## DNAJC11 (J domain-containing protein), Felis catus

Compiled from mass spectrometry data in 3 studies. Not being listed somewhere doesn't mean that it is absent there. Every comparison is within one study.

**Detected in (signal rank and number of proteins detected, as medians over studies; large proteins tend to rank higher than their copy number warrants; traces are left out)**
- renal medulla; rank 1200 of 2400 (1 study)
- oocytes; rank 1500 of 3200 (1 study)
- renal cortex; rank 1400 of 2600 (1 study)
- skeletal muscle; rank 1300 of 2100 (1 study)